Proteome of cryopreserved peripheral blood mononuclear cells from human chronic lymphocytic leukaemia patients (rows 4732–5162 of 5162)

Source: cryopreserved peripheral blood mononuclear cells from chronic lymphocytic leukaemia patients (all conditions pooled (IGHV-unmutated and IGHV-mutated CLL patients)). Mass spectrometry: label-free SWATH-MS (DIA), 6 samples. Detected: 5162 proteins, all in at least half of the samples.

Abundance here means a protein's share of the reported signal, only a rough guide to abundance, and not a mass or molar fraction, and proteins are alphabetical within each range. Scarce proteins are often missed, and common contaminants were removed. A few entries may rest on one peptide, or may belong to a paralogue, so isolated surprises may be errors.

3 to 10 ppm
gene	protein
ABCB1	ATP-dependent translocase ABCB1
ABCC4	ATP-binding cassette sub-family C member 4
ABHD12	Lysophosphatidylserine lipase ABHD12
ADI1	Acireductone dioxygenase
AFDN	Afadin
AGTPBP1	Cytosolic carboxypeptidase 1
ALG10B	Dol-P-Glc:Glc(2)Man(9)GlcNAc(2)-PP-Dol alpha-1,2-glucosyltransferase
ALG11	GDP-Man:Man(3)GlcNAc(2)-PP-Dol alpha-1,2-mannosyltransferase
ALG13	UDP-N-acetylglucosamine transferase subunit ALG13
ANAPC2	Anaphase-promoting complex subunit 2
ANKRD16	Ankyrin repeat domain-containing protein 16
ANKRD26	Ankyrin repeat domain-containing protein 26
ANKS1A	Ankyrin repeat and SAM domain-containing protein 1A
ARL6IP1	ADP-ribosylation factor-like protein 6-interacting protein 1
ATG12	Ubiquitin-like protein ATG12
ATG2B	Autophagy-related protein 2 homolog B
ATL1	Atlastin-1
B3GLCT	Beta-1,3-glucosyltransferase
BAG4	BAG family molecular chaperone regulator 4
BCL3	B-cell lymphoma 3 protein
BLOC1S6	Biogenesis of lysosome-related organelles complex 1 subunit 6
BLTP2	Bridge-like lipid transfer protein family member 2
BMP2K	BMP-2-inducible protein kinase
BOLA1	BolA-like protein 1
BRD3	Bromodomain-containing protein 3
BRD9	Bromodomain-containing protein 9
BTBD18	BTB/POZ domain-containing protein 18
BTBD2	BTB/POZ domain-containing protein 2
BTG1	Protein BTG1
C12orf57	Protein C10
C16orf54	Transmembrane protein C16orf54
C1orf50	Uncharacterized protein C1orf50
C4orf33	UPF0462 protein C4orf33
CAB39L	Calcium-binding protein 39-like
CACTIN	Splicing factor Cactin
CAPN15	Calpain-15
CBX4	E3 SUMO-protein ligase CBX4
CC2D1B	Coiled-coil and C2 domain-containing protein 1B
CCNL1	Cyclin-L1
CD70	CD70 antigen
CD82	CD82 antigen
CDS2	Phosphatidate cytidylyltransferase 2
CEACAM1	Cell adhesion molecule CEACAM1
CEP350	Centrosome-associated protein 350
CERS4	Ceramide synthase 4
CHTOP	Chromatin target of PRMT1 protein
CLUH	Clustered mitochondria protein homolog
COA7	Cytochrome c oxidase assembly factor 7
COMMD1	COMM domain-containing protein 1
COMMD8	COMM domain-containing protein 8
CR2	Complement receptor type 2
CRADD	Death domain-containing protein CRADD
CST7	Cystatin-F
DCAF5	DDB1- and CUL4-associated factor 5
DDX19A	ATP-dependent RNA helicase DDX19A
DDX54	ATP-dependent RNA helicase DDX54
DEPDC5	GATOR1 complex protein DEPDC5
DHPS	Deoxyhypusine synthase
DHX40	Probable ATP-dependent RNA helicase DHX40
DIAPH2	Protein diaphanous homolog 2
DPH2	2-(3-amino-3-carboxypropyl)histidine synthase subunit 2
DRAP1	Dr1-associated corepressor
DYNLT1	Dynein light chain Tctex-type 1
DYRK1A	Dual specificity tyrosine-phosphorylation-regulated kinase 1A
EDEM1	ER degradation-enhancing alpha-mannosidase-like protein 1
ELANE	Neutrophil elastase
ELOVL1	Very long chain fatty acid elongase 1
EMC3	ER membrane protein complex subunit 3
EPS8L2	Epidermal growth factor receptor kinase substrate 8-like protein 2
ERGIC2	Endoplasmic reticulum-Golgi intermediate compartment protein 2
ETFRF1	Electron transfer flavoprotein regulatory factor 1
EXOC6B	Exocyst complex component 6B
FAH	Fumarylacetoacetase
FAM234A	Protein FAM234A
FASTKD2	FAST kinase domain-containing protein 2, mitochondrial
FCRLA	Fc receptor-like A
FGD4	FYVE, RhoGEF and PH domain-containing protein 4
FILIP1L	Filamin A-interacting protein 1-like
FRMD8	FERM domain-containing protein 8
FYB1	FYN-binding protein 1
GIMAP4	GTPase IMAP family member 4
GIMAP8	GTPase IMAP family member 8
GLCCI1	Glucocorticoid-induced transcript 1 protein
GLRX	Glutaredoxin-1
GNAQ	Guanine nucleotide-binding protein G(q) subunit alpha
GNPAT	Dihydroxyacetone phosphate acyltransferase
GP9	Platelet glycoprotein IX
GPHN	Gephyrin
GPR108	Protein GPR108
GSDMA	Gasdermin-A
GSTCD	Glutathione S-transferase C-terminal domain-containing protein
GTF2H4	General transcription factor IIH subunit 4
GTF2H5	General transcription factor IIH subunit 5
HAUS3	HAUS augmin-like complex subunit 3
HAUS6	HAUS augmin-like complex subunit 6
HMGN3	High mobility group nucleosome-binding domain-containing protein 3
HMGN5	High mobility group nucleosome-binding domain-containing protein 5
INO80D	INO80 complex subunit D
IPO11	Importin-11
IRS2	Insulin receptor substrate 2
ITPKB	Inositol-trisphosphate 3-kinase B
JUNB	Transcription factor JunB
KCNN4	Intermediate conductance calcium-activated potassium channel protein 4
KDM6A	Lysine-specific demethylase 6A
KIDINS220	Kinase D-interacting substrate of 220 kDa
KIF3A	Kinesin-like protein KIF3A
KIF3B	Kinesin-like protein KIF3B
KLF12	Krueppel-like factor 12
KMT2E	Inactive histone-lysine N-methyltransferase 2E
KPTN	KICSTOR complex protein kaptin
KRI1	Protein KRI1 homolog
LAX1	Lymphocyte transmembrane adapter 1
LCN2	Neutrophil gelatinase-associated lipocalin
LGMN	Legumain
LPAR2	Lysophosphatidic acid receptor 2
LPIN1	Phosphatidate phosphatase LPIN1
LPIN2	Phosphatidate phosphatase LPIN2
LRIF1	Ligand-dependent nuclear receptor-interacting factor 1
LTN1	E3 ubiquitin-protein ligase listerin
LY86	Lymphocyte antigen 86
LY9	T-lymphocyte surface antigen Ly-9
LYRM7	Complex III assembly factor LYRM7
MANBA	Beta-mannosidase
MED6	Mediator of RNA polymerase II transcription subunit 6
MFF	Mitochondrial fission factor
MINK1	Misshapen-like kinase 1
MKI67	Proliferation marker protein Ki-67
MLLT6	Protein AF-17
MON1B	Vacuolar fusion protein MON1 homolog B
MPPE1	Metallophosphoesterase 1
MPRIP	Myosin phosphatase Rho-interacting protein
MRPL10	Large ribosomal subunit protein uL10m
MRPL40	Large ribosomal subunit protein mL40
MRPS11	Small ribosomal subunit protein uS11m
MRTFA	Myocardin-related transcription factor A
MRTFB	Myocardin-related transcription factor B
MTERF4	Transcription termination factor 4, mitochondrial
MTFMT	Methionyl-tRNA formyltransferase, mitochondrial
NAA35	N-alpha-acetyltransferase 35, NatC auxiliary subunit
NHEJ1	Non-homologous end-joining factor 1
NIPSNAP3A	Protein NipSnap homolog 3A
NOM1	Nucleolar MIF4G domain-containing protein 1
NR1H2	Oxysterols receptor LXR-beta
NRDE2	Nuclear exosome regulator NRDE2
NSUN4	5-cytosine rRNA methyltransferase NSUN4
NUFIP2	FMR1-interacting protein NUFIP2
OSBPL2	Oxysterol-binding protein-related protein 2
OSBPL3	Oxysterol-binding protein-related protein 3
PAWR	PRKC apoptosis WT1 regulator protein
PEG10	Retrotransposon-derived protein PEG10
PGPEP1	Pyroglutamyl-peptidase 1
PHPT1	14 kDa phosphohistidine phosphatase
PIAS2	E3 SUMO-protein ligase PIAS2
PIGK	GPI-anchor transamidase
PIGN	GPI ethanolamine phosphate transferase 1
PIGR	Polymeric immunoglobulin receptor
PIK3CB	Phosphatidylinositol 4,5-bisphosphate 3-kinase catalytic subunit beta isoform
PLEKHG1	Pleckstrin homology domain-containing family G member 1
PLS3	Plastin-3
PNISR	Arginine/serine-rich protein PNISR
POGK	Pogo transposable element with KRAB domain
POLR1B	DNA-directed RNA polymerase I subunit RPA2
POLR1F	DNA-directed RNA polymerase I subunit RPA43
POM121C	Nuclear envelope pore membrane protein POM 121C
PPP2R1B	Serine/threonine-protein phosphatase 2A 65 kDa regulatory subunit A beta isoform
PRAM1	PML-RARA-regulated adapter molecule 1
PRDM10	PR domain zinc finger protein 10
PRG3	Proteoglycan 3
PTAR1	Protein prenyltransferase alpha subunit repeat-containing protein 1
PTP4A2	Protein tyrosine phosphatase type IVA 2
PTPRO	Receptor-type tyrosine-protein phosphatase O
PUM1	Pumilio homolog 1
PYGO2	Pygopus homolog 2
PYURF	Protein preY, mitochondrial
RAD18	E3 ubiquitin-protein ligase RAD18
RALB	Ras-related protein Ral-B
RALGAPA1	Ral GTPase-activating protein subunit alpha-1
RANBP10	Ran-binding protein 10
RAP2A	Ras-related protein Rap-2a
RAP2C	Ras-related protein Rap-2c
RAPGEF2	Rap guanine nucleotide exchange factor 2
RASGRP3	Ras guanyl-releasing protein 3
RBKS	Ribokinase
RBM47	RNA-binding protein 47
RCE1	CAAX prenyl protease 2
RELCH	RAB11-binding protein RELCH
RINL	Ras and Rab interactor-like protein
RIOK2	Serine/threonine-protein kinase RIO2
RNASE2	Non-secretory ribonuclease
RNF123	E3 ubiquitin-protein ligase RNF123
RPLP0P6	Putative ribosomal protein uL10-like
RRM2B	Ribonucleoside-diphosphate reductase subunit M2 B
RRP7A	Ribosomal RNA-processing protein 7 homolog A
RSRC1	Serine/Arginine-related protein 53
S100A8	Protein S100-A8
S1PR4	Sphingosine 1-phosphate receptor 4
SAMD4B	Protein Smaug homolog 2
SAR1A	Small COPII coat GTPase SAR1A
SCRN3	Secernin-3
SDAD1	Protein SDA1 homolog
SDF2	Stromal cell-derived factor 2
SKAP2	Src kinase-associated phosphoprotein 2
SKI	Ski oncogene
SLC16A3	Monocarboxylate transporter 4
SLC25A26	Mitochondrial S-adenosylmethionine carrier protein
SLC25A51	Mitochondrial nicotinamide adenine dinucleotide transporter SLC25A51
SLC27A4	Long-chain fatty acid transport protein 4
SLC41A3	Solute carrier family 41 member 3
SMARCA4	SWI/SNF-related matrix-associated actin-dependent regulator of chromatin subfamily A member 4
SMG5	Nonsense-mediated mRNA decay factor SMG5
SNAPC5	snRNA-activating protein complex subunit 5
SNRNP35	U11/U12 small nuclear ribonucleoprotein 35 kDa protein
SOAT1	Sterol O-acyltransferase 1
SORT1	Sortilin
SP3	Transcription factor Sp3
SPAG7	Sperm-associated antigen 7
SPATA13	Spermatogenesis-associated protein 13
SPIN4	Spindlin-4
SPNS1	Protein spinster homolog 1
SPPL2A	Signal peptide peptidase-like 2A
SPTB	Spectrin beta chain, erythrocytic
STARD10	START domain-containing protein 10
STARD3NL	STARD3 N-terminal-like protein
STAT4	Signal transducer and activator of transcription 4
STXBP5	Syntaxin-binding protein 5
SULT1A1	Sulfotransferase 1A1
SULT1A4	Sulfotransferase 1A4
SYAP1	Synapse-associated protein 1
TAF13	Transcription initiation factor TFIID subunit 13
TARBP1	tRNA (guanosine(18)-2'-O)-methyltransferase TARBP1
TASOR2	Protein TASOR 2
TBC1D10B	TBC1 domain family member 10B
TBC1D2	TBC1 domain family member 2A
TFAP4	Transcription factor AP-4
TFPT	TCF3 fusion partner
TGFB1I1	Transforming growth factor beta-1-induced transcript 1 protein
THEM4	Acyl-coenzyme A thioesterase THEM4
THUMPD3	tRNA (guanine(6)-N(2))-methyltransferase THUMP3
TMED2	Transmembrane emp24 domain-containing protein 2
TMEM14C	Transmembrane protein 14C
TMEM243	Transmembrane protein 243
TMPPE	Transmembrane protein with metallophosphoesterase domain
TMPRSS6	Transmembrane protease serine 6
TPMT	Thiopurine S-methyltransferase
TRAFD1	TRAF-type zinc finger domain-containing protein 1
TRAM1	Translocating chain-associated membrane protein 1
TRAPPC6A	Trafficking protein particle complex subunit 6A
TRIM3	Tripartite motif-containing protein 3
TRIO	Triple functional domain protein
TRMU	Mitochondrial tRNA-specific 2-thiouridylase 1
TSPAN14	Tetraspanin-14
TXLNA	Alpha-taxilin
UBE2D2	Ubiquitin-conjugating enzyme E2 D2
UBE2E3	Ubiquitin-conjugating enzyme E2 E3
UBE2G1	Ubiquitin-conjugating enzyme E2 G1
UBL3	Ubiquitin-like protein 3
UBP1	Upstream-binding protein 1
UBR3	E3 ubiquitin-protein ligase UBR3
ULK3	Serine/threonine-protein kinase ULK3
UQCR11	Cytochrome b-c1 complex subunit 10
USP12	Ubiquitin carboxyl-terminal hydrolase 12
VAV3	Guanine nucleotide exchange factor VAV3
VIPAS39	Spermatogenesis-defective protein 39 homolog
VPS13D	Intermembrane lipid transfer protein VPS13D
VPS37A	Vacuolar protein sorting-associated protein 37A
VSIR	V-type immunoglobulin domain-containing suppressor of T-cell activation
WASHC2C	WASH complex subunit 2C
ZBTB21	Zinc finger and BTB domain-containing protein 21
ZBTB38	Zinc finger and BTB domain-containing protein 38
ZBTB40	Zinc finger and BTB domain-containing protein 40
ZBTB49	Zinc finger and BTB domain-containing protein 49
ZBTB7B	Zinc finger and BTB domain-containing protein 7B
ZBTB8OS	Protein archease
ZMYM6	Zinc finger MYM-type protein 6
ZNF564	Zinc finger protein 564
ZNF639	Zinc finger protein 639
ZNRD2	Protein ZNRD2
ZNRF2	E3 ubiquitin-protein ligase ZNRF2
ZWILCH	Protein zwilch homolog

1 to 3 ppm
gene	description
ADAP1	Arf-GAP with dual PH domain-containing protein 1
AFF4	AF4/FMR2 family member 4
AKAP11	A-kinase anchor protein 11
ALKBH7	Alpha-ketoglutarate-dependent dioxygenase alkB homolog 7, mitochondrial
ARID3A	AT-rich interactive domain-containing protein 3A
BCAS3	BCAS3 microtubule associated cell migration factor
BICRA	BRD4-interacting chromatin-remodeling complex-associated protein
C16orf86	Uncharacterized protein C16orf86
CA1	Carbonic anhydrase 1
CALHM2	Calcium homeostasis modulator protein 2
CD1C	T-cell surface glycoprotein CD1c
CD69	Early activation antigen CD69
CDK5RAP1	Mitochondrial tRNA methylthiotransferase CDK5RAP1
CLMN	Calmin
CPM	Carboxypeptidase M
CUL9	Cullin-9
DCAF13	DDB1- and CUL4-associated factor 13
DCUN1D5	DCN1-like protein 5
DDX52	Probable ATP-dependent RNA helicase DDX52
DHRSX	Polyprenol dehydrogenase
DNMT3A	DNA (cytosine-5)-methyltransferase 3A
DOLK	Dolichol kinase
DOP1A	Protein DOP1A
DPY30	Protein dpy-30 homolog
DYM	Dymeclin
EIF4G3	Eukaryotic translation initiation factor 4 gamma 3
ELL	RNA polymerase II elongation factor ELL
EPC2	Enhancer of polycomb homolog 2
EPG5	Ectopic P granules protein 5 homolog
ESRRA	Steroid hormone receptor ERR1
F8A1	40-kDa huntingtin-associated protein
FAM114A1	Protein NOXP20
FAM118A	Protein FAM118A
FARS2	Phenylalanine--tRNA ligase, mitochondrial
FERRY3	Ferry endosomal RAB5 effector complex subunit 3
GOLT1B	Vesicle transport protein GOT1B
GOSR2	Golgi SNAP receptor complex member 2
GP5	Platelet glycoprotein V
GXYLT1	Glucoside xylosyltransferase 1
HEATR3	HEAT repeat-containing protein 3
HMCES	Abasic site processing protein HMCES
HYPK	Huntingtin-interacting protein K
IMMP2L	Mitochondrial inner membrane protease subunit 2
KIFAP3	Kinesin-associated protein 3
KRR1	KRR1 small subunit processome component homolog
LIPE	Hormone-sensitive lipase
LPCAT2	Lysophosphatidylcholine acyltransferase 2
LTBP1	Latent-transforming growth factor beta-binding protein 1
MAPK7	Mitogen-activated protein kinase 7
MAPK9	Mitogen-activated protein kinase 9
MIEF1	Mitochondrial dynamics protein MIEF1
MNAT1	CDK-activating kinase assembly factor MAT1
MRPS26	Small ribosomal subunit protein mS26
NSMAF	Protein FAN
NT5C3B	7-methylguanosine phosphate-specific 5'-nucleotidase
ODF2	Outer dense fiber protein 2
P3H1	Prolyl 3-hydroxylase 1
PC	Pyruvate carboxylase, mitochondrial
PEX26	Peroxisome assembly protein 26
PI4K2B	Phosphatidylinositol 4-kinase type 2-beta
PLEKHF1	Pleckstrin homology domain-containing family F member 1
POLA1	DNA polymerase alpha catalytic subunit
POLE2	DNA polymerase epsilon subunit 2
POLE3	DNA polymerase epsilon subunit 3
PRKCE	Protein kinase C epsilon type
PRR12	Proline-rich protein 12
PRTN3	Myeloblastin
PRXL2A	Peroxiredoxin-like 2A
PSME4	Proteasome activator complex subunit 4
PXMP2	Peroxisomal membrane protein 2
RAB27B	Ras-related protein Rab-27B
RAD9A	Cell cycle checkpoint control protein RAD9A
RAP1GAP2	Rap1 GTPase-activating protein 2
RBPMS2	RNA-binding protein with multiple splicing 2
RNASEL	2-5A-dependent ribonuclease
RPS15	Small ribosomal subunit protein uS19
RRP1	Ribosomal RNA processing protein 1 homolog A
SCOC	Short coiled-coil protein
SFXN5	Sideroflexin-5
SGK3	Serine/threonine-protein kinase Sgk3
SLC35F6	Solute carrier family 35 member F6
SQLE	Squalene monooxygenase
TCP11L1	T-complex protein 11-like protein 1
TEC	Tyrosine-protein kinase Tec
THADA	tRNA (32-2'-O)-methyltransferase regulator THADA
TNIP2	TNFAIP3-interacting protein 2
TRAPPC14	Trafficking protein particle complex subunit 14
TSPYL1	Testis-specific Y-encoded-like protein 1
TTI1	TELO2-interacting protein 1 homolog
TTI2	TELO2-interacting protein 2
TUT1	Speckle targeted PIP5K1A-regulated poly(A) polymerase
TUT7	Terminal uridylyltransferase 7
UBXN2A	UBX domain-containing protein 2A
UCHL1	Ubiquitin carboxyl-terminal hydrolase isozyme L1
UQCC4	Ubiquinol-cytochrome c reductase complex assembly factor 4
WDHD1	WD repeat and HMG-box DNA-binding protein 1
YDJC	Carbohydrate deacetylase
YEATS2	YEATS domain-containing protein 2
ZNF316	Zinc finger protein 316

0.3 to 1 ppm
gene	protein_name
ALG8	Dolichyl pyrophosphate Glc1Man9GlcNAc2 alpha-1,3-glucosyltransferase
BPI	Bactericidal permeability-increasing protein
CAMLG	Guided entry of tail-anchored proteins factor CAMLG
CDK2AP1	Cyclin-dependent kinase 2-associated protein 1
CLASP1	CLIP-associating protein 1
CNKSR2	Connector enhancer of kinase suppressor of ras 2
EHBP1	EH domain-binding protein 1
EIF1	Eukaryotic translation initiation factor 1
FIBIN	Fin bud initiation factor homolog
FUNDC1	FUN14 domain-containing protein 1
FYN	Tyrosine-protein kinase Fyn
GPR107	Protein GPR107
HBM	Hemoglobin subunit mu
HEATR5A	HEAT repeat-containing protein 5A
HERC1	Probable E3 ubiquitin-protein ligase HERC1
HIGD2A	HIG1 domain family member 2A, mitochondrial
IFT20	Intraflagellar transport protein 20 homolog
KIF1B	Kinesin-like protein KIF1B
MZT2B	Mitotic-spindle organizing protein 2B
NCAPD3	Condensin-2 complex subunit D3
NFKBID	NF-kappa-B inhibitor delta
OGFOD1	Prolyl 3-hydroxylase OGFOD1
PADI4	Protein-arginine deiminase type-4
PHGDH	D-3-phosphoglycerate dehydrogenase
PRIM2	DNA primase large subunit
PXMP4	Peroxisomal membrane protein 4
RETSAT	All-trans-retinol 13,14-reductase
SLC27A3	Long-chain fatty acid transport protein 3
SRD5A3	Polyprenal reductase
SRPK1	SRSF protein kinase 1
TAF8	Transcription initiation factor TFIID subunit 8
TK1	Thymidine kinase, cytosolic
TTC7A	Tetratricopeptide repeat protein 7A
WDR6	tRNA (34-2'-O)-methyltransferase regulator WDR6
ZBTB14	Zinc finger and BTB domain-containing protein 14

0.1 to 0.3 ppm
gene	protein_name
ABCB4	Phosphatidylcholine translocator ABCB4
ARHGEF10L	Rho guanine nucleotide exchange factor 10-like protein
BAZ1A	Bromodomain adjacent to zinc finger domain protein 1A
BBC3	Bcl-2-binding component 3, isoforms 1/2
C6orf136	Uncharacterized protein C6orf136
COL7A1	Collagen alpha-1(VII) chain
CTF1	Cardiotrophin-1
FANCI	Fanconi anemia group I protein
GGT7	Glutathione hydrolase 7
LIX1L	LIX1-like protein
NPRL2	GATOR1 complex protein NPRL2
RANBP6	Ran-binding protein 6
RAPGEF3	Rap guanine nucleotide exchange factor 3
SELENON	Selenoprotein N
STK39	STE20/SPS1-related proline-alanine-rich protein kinase
SUPT3H	Transcription initiation protein SPT3 homolog
ZNFX1	NFX1-type zinc finger-containing protein 1

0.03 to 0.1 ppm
symbol	protein
TMEM135	Transmembrane protein 135